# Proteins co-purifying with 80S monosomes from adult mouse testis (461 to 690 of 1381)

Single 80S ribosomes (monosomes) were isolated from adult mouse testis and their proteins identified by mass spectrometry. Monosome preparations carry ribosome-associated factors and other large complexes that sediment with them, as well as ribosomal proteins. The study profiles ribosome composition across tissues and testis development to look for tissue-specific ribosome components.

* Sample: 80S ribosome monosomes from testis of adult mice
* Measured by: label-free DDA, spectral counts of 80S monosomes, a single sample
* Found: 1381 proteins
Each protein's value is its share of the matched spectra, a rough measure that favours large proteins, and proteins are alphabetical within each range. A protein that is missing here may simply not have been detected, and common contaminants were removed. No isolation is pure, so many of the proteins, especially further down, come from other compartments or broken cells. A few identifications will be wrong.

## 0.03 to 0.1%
gene	name	annotated in
Acly	ATP-citrate synthase	cytoplasm and cytosol
Acrbp	Acrosin-binding protein	cytoplasmic vesicle and secretory vesicle
Acyp1	Acylphosphatase-1	
Adam1b	Disintegrin and metalloproteinase domain-containing protein 1b	membrane
Adam32	Disintegrin and metalloproteinase domain-containing protein 32	membrane
Adh5	Alcohol dehydrogenase class-3	cytoplasm
Aimp1	Aminoacyl tRNA synthase complex-interacting multifunctional protein 1	nucleus and cytoplasm
Ak2	Adenylate kinase 2, mitochondrial	mitochondrion
Akap3	A-kinase anchor protein 3	cytoplasmic vesicle and secretory vesicle
Akr1b8	Aldose reductase-related protein 2	cytoplasm
Akr7a2	Aflatoxin B1 aldehyde reductase member 2	mitochondrion and Golgi
Aldh1a2	Retinal dehydrogenase 2	cytoplasm
Aldh7a1	Alpha-aminoadipic semialdehyde dehydrogenase	cytoplasm and cytosol
Aldoart2	Fructose-bisphosphate aldolase	
Ankrd17	Ankyrin repeat domain-containing protein 17	cytoplasm and nucleus
Aoc3	Amine oxidase [copper-containing] 3	cell membrane
Ap1b1	AP-1 complex subunit beta-1	cytoplasmic vesicle and clathrin-coated vesicle membrane
Ap1g1	AP-1 complex subunit gamma-1	Golgi and cytoplasmic vesicle
Ap2m1	AP-2 complex subunit mu	cell membrane and membrane
Arhgdia	Rho GDP-dissociation inhibitor 1	cytoplasm
Arpc1b	Actin-related protein 2/3 complex subunit 1B	cytoplasm and cytoskeleton
Art3	Ecto-ADP-ribosyltransferase 3	cell membrane
Atp1a4	Sodium/potassium-transporting ATPase subunit alpha-4	cell membrane
Atp6v1b2	V-type proton ATPase subunit B, brain isoform	apical cell membrane and melanosome
Bag5	BAG family molecular chaperone regulator 5	
Bag6	Large proline-rich protein BAG6	cytoplasm and cytosol
Boll	Protein boule-like	cytoplasm
Bpnt1	3'(2'),5'-bisphosphate nucleotidase 1	
Bsg	Basigin	cell membrane and photoreceptor inner segment
Bub3	Mitotic checkpoint protein BUB3	nucleus and chromosome
Cabs1	Calcium-binding and spermatid-specific protein 1	cytoplasm and mitochondrion
Cacybp	Calcyclin-binding protein	nucleus and cytoplasm
Capzb	F-actin-capping protein subunit beta	cytoplasm and cytoskeleton
Ccar2	Cell cycle and apoptosis regulator protein 2	nucleus and cytoplasm
Cct6b	T-complex protein 1 subunit zeta-2	cytoplasm
Cd109	CD109 antigen	cell membrane
Chmp2b	Charged multivesicular body protein 2b	cytoplasm and cytosol
Clu	Clusterin	secreted and nucleus
Cnbp	CCHC-type zinc finger nucleic acid binding protein	nucleus and cytoplasm
Copb1	Coatomer subunit beta	cytoplasm and Golgi
Copg2	Coatomer subunit gamma-2	cytoplasm and cytosol
Cops4	COP9 signalosome complex subunit 4	cytoplasm and nucleus
Cox4i1	Cytochrome c oxidase subunit 4 isoform 1, mitochondrial	mitochondrion
Cox6b2	Cytochrome c oxidase subunit 6B2	mitochondrion
Cox6c	Cytochrome c oxidase subunit 6C	mitochondrion
Cpne3	Copine-3	nucleus and cytoplasm
Creld2	Protein disulfide isomerase Creld2	endoplasmic reticulum
Csnk2a1	Casein kinase II subunit alpha	nucleus
Cycs	Cytochrome c, somatic	mitochondrion
Cyp11a1	Cholesterol side-chain cleavage enzyme, mitochondrial	mitochondrion
Dbi	Acyl-CoA-binding protein	endoplasmic reticulum and Golgi
Dbil5	Diazepam-binding inhibitor-like 5	cytoplasm
Ddost	Dolichyl-diphosphooligosaccharide--protein glycosyltransferase 48 kDa subunit	endoplasmic reticulum
Ddx17	Probable ATP-dependent RNA helicase DDX17	nucleus and nucleolus
Ddx21	Nucleolar RNA helicase 2	nucleus and nucleolus
Ddx39b	Spliceosome RNA helicase Ddx39b	nucleus and cytoplasm
Ddx3x	ATP-dependent RNA helicase DDX3X	cell membrane and nucleus
Dhx15	ATP-dependent RNA helicase DHX15	nucleus and nucleolus
Dnaaf10	Dynein axonemal assembly factor 10	dynein axonemal particle
Dnaja1	DnaJ homolog subfamily A member 1	membrane and cytoplasm
Dnaja2	DnaJ homolog subfamily A member 2	membrane
Dnajb1	DnaJ homolog subfamily B member 1	cytoplasm and nucleus
Dnajc13	DnaJ heat shock protein family (Hsp40) member C13	
Dnajc3	DnaJ homolog subfamily C member 3	endoplasmic reticulum
Dpysl3	Dihydropyrimidinase-related protein 3	cytoplasm and cell projection
Dpysl5	Dihydropyrimidinase-related protein 5	cytoplasm
Dstn	Destrin	
Dync1li2	Cytoplasmic dynein 1 light intermediate chain 2	cytoplasm and cytoskeleton
Eif2s3y	Eukaryotic translation initiation factor 2 subunit 3, Y-linked	
Eif3g	Eukaryotic translation initiation factor 3 subunit G	cytoplasm and nucleus
Eif3k	Eukaryotic translation initiation factor 3 subunit K	nucleus and cytoplasm
Eif4e	Eukaryotic translation initiation factor 4E	cytoplasm and p-body
Eif5a	Eukaryotic translation initiation factor 5A-1	cytoplasm and nucleus
Eif6	Eukaryotic translation initiation factor 6	cytoplasm and nucleus
Epb41l2	Band 4.1-like protein 2	cytoplasm and cytoskeleton
Erlec1	Endoplasmic reticulum lectin 1	endoplasmic reticulum
Erlin1	Erlin-1	endoplasmic reticulum
Erp29	Endoplasmic reticulum resident protein 29	endoplasmic reticulum and melanosome
Erp44	Endoplasmic reticulum resident protein 44	endoplasmic reticulum
Fabp3	Fatty acid-binding protein, heart	cytoplasm
Faf2	FAS-associated factor 2	cytoplasm and lipid droplet
Farsa	Phenylalanine--tRNA ligase alpha subunit	cytoplasm
Farsb	Phenylalanine--tRNA ligase beta subunit	cytoplasm
Fau	Ubiquitin-like FUBI-ribosomal protein eS30 fusion protein	nucleus and cytoplasm
Fgg	Fibrinogen gamma chain	secreted
Fkbp1a	Peptidyl-prolyl cis-trans isomerase FKBP1A	cytoplasm and cytosol
Ftl1	Ferritin light chain 1	cytoplasm and cytoplasmic vesicle
Fxr2	RNA-binding protein FXR2	cytoplasm and cytoplasmic ribonucleoprotein granule
G3bp2	Ras GTPase-activating protein-binding protein 2	cytoplasm and stress granule
Ganab	Neutral alpha-glucosidase AB	endoplasmic reticulum and Golgi
Gfus	GDP-L-fucose synthase	
Gmps	GMP synthase [glutamine-hydrolyzing]	cytoplasm and cytosol
Gnai2	Guanine nucleotide-binding protein G(i) subunit alpha-2	cytoplasm and cytoskeleton
Gnb1	Guanine nucleotide-binding protein G(I)/G(S)/G(T) subunit beta-1	
Gnpda1	Glucosamine-6-phosphate deaminase 1	cytoplasm
Got1	Aspartate aminotransferase, cytoplasmic	cytoplasm
Grn	Progranulin	secreted and lysosome
Gsn	Gelsolin	cytoplasm and cytoskeleton
Gsta1	Glutathione S-transferase A1	
Gstp1	Glutathione S-transferase P 1	cytoplasm and mitochondrion
Hadh	Hydroxyacyl-coenzyme A dehydrogenase, mitochondrial	mitochondrion and nucleus
Hagh	Hydroxyacylglutathione hydrolase, mitochondrial	mitochondrion and cytoplasm
Hdac6	Protein deacetylase HDAC6	cytoplasm and cytoskeleton
Herc2	E3 ubiquitin-protein ligase HERC2	cytoplasm and cytoskeleton
Hmgb1	High mobility group protein B1	nucleus and cytoplasm
Hmgb2	High mobility group protein B2	nucleus and chromosome
Hnrnpa3	Heterogeneous nuclear ribonucleoprotein A3	nucleus
Hnrnpd	Heterogeneous nuclear ribonucleoprotein D0	nucleus and cytoplasm
Hnrnpf	Heterogeneous nuclear ribonucleoprotein F	nucleus and nucleoplasm
Hnrnpr	Heterogeneous nuclear ribonucleoprotein Q	
Hnrnpul2	Heterogeneous nuclear ribonucleoprotein U-like protein 2	nucleus
Hpx	Hemopexin	secreted
Hsd17b3	17-beta-hydroxysteroid dehydrogenase type 3	endoplasmic reticulum
Hspa1a	Heat shock 70 kDa protein 1A	cytoplasm and nucleus
Hspe1	10 kDa heat shock protein, mitochondrial	mitochondrion
Immt	MICOS complex subunit Mic60	mitochondrion
Ipo4	Importin-4	cytoplasm and nucleus
Ist1	IST1 homolog	cytoplasmic vesicle and cytoplasm
Isyna1	Inositol-3-phosphate synthase 1	cytoplasm
Lap3	Cytosol aminopeptidase	cytoplasm
Larp1b	La ribonucleoprotein 1B	
Larp4b	La-related protein 4B	cytoplasm and cytosol
Lars1	Leucine--tRNA ligase, cytoplasmic	cytoplasm
Lman2	Vesicular integral-membrane protein VIP36	Golgi
Lnpep	Leucyl-cystinyl aminopeptidase	cell membrane and endomembrane system
Lnpk	Endoplasmic reticulum junction formation protein lunapark	endoplasmic reticulum
Mdh1	Malate dehydrogenase, cytoplasmic	cytoplasm and cytosol
Mia3	Transport and Golgi organization protein 1 homolog	endoplasmic reticulum
Mlec	Malectin	endoplasmic reticulum
Mov10	Putative helicase MOV-10	cytoplasm and p-body
Mpi	Mannose-6-phosphate isomerase	cytoplasm
Myo6	Unconventional myosin-VI	Golgi and nucleus
Napg	Gamma-soluble NSF attachment protein	membrane and Golgi
Ncbp2	Nuclear cap-binding protein subunit 2	nucleus and cytoplasm
Ndufa7	NADH dehydrogenase [ubiquinone] 1 alpha subcomplex subunit 7	mitochondrion
Nme2	Nucleoside diphosphate kinase B	cytoplasm and cell projection
Nomo1	BOS complex subunit NOMO1	endoplasmic reticulum
Npm1	Nucleophosmin	nucleus and nucleolus
Odf2	Outer dense fiber protein 2	cytoplasm and cytoskeleton
Os9	Protein OS-9	endoplasmic reticulum
Otub1	Ubiquitin thioesterase OTUB1	cytoplasm
Pdcd5	Programmed cell death protein 5	
Pdia6	Protein disulfide-isomerase A6	endoplasmic reticulum and cell membrane
Pdk3	[Pyruvate dehydrogenase (acetyl-transferring)] kinase isozyme 3, mitochondrial	mitochondrion
Pex14	Peroxisomal membrane protein PEX14	peroxisome
Pfn1	Profilin-1	cytoplasm and cytoskeleton
Phb1	Prohibitin 1	mitochondrion and nucleus
Ppa1	Inorganic pyrophosphatase	cytoplasm
Ppm1g	Protein phosphatase 1G	nucleus and membrane
Ppp1r7	Protein phosphatase 1 regulatory subunit 7	nucleus
Ppp5c	Serine/threonine-protein phosphatase 5	nucleus and cytoplasm
Ppt1	Palmitoyl-protein thioesterase 1	lysosome and secreted
Prdx2	Peroxiredoxin-2	cytoplasm
Prdx4	Peroxiredoxin-4	cytoplasm and endoplasmic reticulum
Preb	Guanine nucleotide-exchange factor SEC12	endoplasmic reticulum and nucleus
Prkaca	cAMP-dependent protein kinase catalytic subunit alpha	cytoplasm and cell membrane
Prkar2a	cAMP-dependent protein kinase type II-alpha regulatory subunit	cytoplasm and cell membrane
Prmt5	Protein arginine N-methyltransferase 5	cytoplasm and nucleus
Prps1	Ribose-phosphate pyrophosphokinase 1	
Psma5	Proteasome subunit alpha type-5	cytoplasm and nucleus
Psmb1	Proteasome subunit beta type-1	cytoplasm and nucleus
Psmb6	Proteasome subunit beta type-6	cytoplasm and nucleus
Psmb7	Proteasome subunit beta type-7	cytoplasm and nucleus
Psmc1	26S proteasome regulatory subunit 4	cytoplasm and nucleus
Psmd12	26S proteasome non-ATPase regulatory subunit 12	
Psmd4	26S proteasome non-ATPase regulatory subunit 4	
Psmd5	26S proteasome non-ATPase regulatory subunit 5	
Psmd9	26S proteasome non-ATPase regulatory subunit 9	
Psme4	Proteasome activator complex subunit 4	cytoplasm and cytosol
Ptbp1	Polypyrimidine tract-binding protein 1	nucleus
Ptbp2	Polypyrimidine tract-binding protein 2	nucleus
Ptges3	Prostaglandin E synthase 3	cytoplasm
Ptgr1	Prostaglandin reductase 1	cytoplasm
Ptpa	Serine/threonine-protein phosphatase 2A activator	cytoplasm and nucleus
Pura	Transcriptional activator protein Pur-alpha	nucleus
Qars1	Glutamine--tRNA ligase	cytoplasm and cytosol
Rab18	Ras-related protein Rab-18	endoplasmic reticulum and Golgi
Rab1a	Ras-related protein Rab-1A	Golgi and endoplasmic reticulum
Rab6a	Ras-related protein Rab-6A	Golgi and cytoplasmic vesicle
Rab7a	Ras-related protein Rab-7a	cytoplasmic vesicle and phagosome membrane
Ropn1l	Ropporin-1-like protein	cell projection and cilium
Rpn2	Dolichyl-diphosphooligosaccharide--protein glycosyltransferase subunit 2	endoplasmic reticulum
Rps23	Small ribosomal subunit protein uS12	cytoplasm and cytosol
Rps4l	40S ribosomal protein S4	
Rsph1	Radial spoke head 1 homolog	cytoplasm and chromosome
RtcA	RNA 3'-terminal phosphate cyclase	nucleus and nucleoplasm
Rtn4	Reticulon-4	endoplasmic reticulum and cell membrane
RTRAF	RNA transcription, translation and transport factor protein	nucleus and cytoplasm
Sap18b	Histone deacetylase complex subunit SAP18	
Scamp1	Secretory carrier-associated membrane protein 1	Golgi and recycling endosome membrane
Sdhb	Succinate dehydrogenase [ubiquinone] iron-sulfur subunit, mitochondrial	mitochondrion
Septin7	Septin-7	cytoplasm and chromosome
Serpinb6	Serpin B6	cytoplasm
Sf3a3	Splicing factor 3A subunit 3	nucleus
Sfpq	Splicing factor, proline- and glutamine-rich	nucleus and cytoplasm
Slc25a3	Solute carrier family 25 member 3	mitochondrion
Slc44a2	Choline transporter-like protein 2	cell membrane and mitochondrion
Snrnp200	U5 small nuclear ribonucleoprotein 200 kDa helicase	nucleus
Sptbn1	Spectrin beta chain, non-erythrocytic 1	cytoplasm and cytoskeleton
Srprb	Signal recognition particle receptor subunit beta	endoplasmic reticulum
Srrm2	Serine/arginine repetitive matrix protein 2	nucleus
Srrt	Serrate RNA effector molecule homolog	nucleus and nucleoplasm
Srsf1	Serine/arginine-rich splicing factor 1	cytoplasm and nucleus
Srsf3	Serine/arginine-rich splicing factor 3	nucleus and cytoplasm
Srsf7	Serine/arginine-rich splicing factor 7	nucleus and cytoplasm
Stau1	Double-stranded RNA-binding protein Staufen homolog 1	cytoplasm and rough endoplasmic reticulum
Stim1	Stromal interaction molecule 1	cell membrane and endoplasmic reticulum
Syngr4	Synaptogyrin-4	membrane
Tcp11	T-complex protein 11	membrane and cell projection
Tgm2	Protein-glutamine gamma-glutamyltransferase 2	cytoplasm and cytosol
Tnp2	Nuclear transition protein 2	nucleus and chromosome
Trim27	Zinc finger protein RFP	nucleus and cytoplasm
Tsks	Testis-specific serine kinase substrate	cytoplasm and cytoskeleton
Tuba3a	Tubulin alpha-3 chain	cytoplasm and cytoskeleton
Tubb3	Tubulin beta-3 chain	cytoplasm and cytoskeleton
Txnl1	Thioredoxin-like protein 1	cytoplasm and nucleus
Uchl5	Ubiquitin carboxyl-terminal hydrolase isozyme L5	cytoplasm and nucleus
Uqcrc1	Cytochrome b-c1 complex subunit 1, mitochondrial	mitochondrion
Vcam1	Vascular cell adhesion protein 1	cell membrane and secreted
Vdac2	Non-selective voltage-gated ion channel VDAC2	mitochondrion and membrane
Vdac3	Non-selective voltage-gated ion channel VDAC3	mitochondrion and membrane
Vps35	Vacuolar protein sorting-associated protein 35	cytoplasm and membrane
Wdr62	WD repeat-containing protein 62	nucleus and cytoplasm
Xpnpep1	Xaa-Pro aminopeptidase 1	cytoplasm and cytosol
Ybx1	Y-box-binding protein 1	cytoplasm and nucleus
Ywhab	14-3-3 protein beta/alpha	cytoplasm and melanosome
Ywhah	14-3-3 protein eta	cytoplasm
Zc3h14	Zinc finger CCCH domain-containing protein 14	nucleus
Zfr	Zinc finger RNA-binding protein	nucleus and cytoplasm
Zp3r	Zona pellucida sperm-binding protein 3 receptor	cytoplasmic vesicle and secretory vesicle